cotB – Spore coat protein B in Bacillus subtilis

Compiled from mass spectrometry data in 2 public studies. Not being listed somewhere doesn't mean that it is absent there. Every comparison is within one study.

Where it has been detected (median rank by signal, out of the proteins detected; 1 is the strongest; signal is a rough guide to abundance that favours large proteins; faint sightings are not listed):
* spores: no. 19 of 1300 (1 study)

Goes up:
* 20 h vs 8 h of biofilm growth [pellicle biofilm of Bacillus subtilis NCIB 3610]: quantified only in 20 h (n=3)
* 32 h vs 8 h of biofilm growth [pellicle biofilm of Bacillus subtilis NCIB 3610]: quantified only in 32 h (n=3)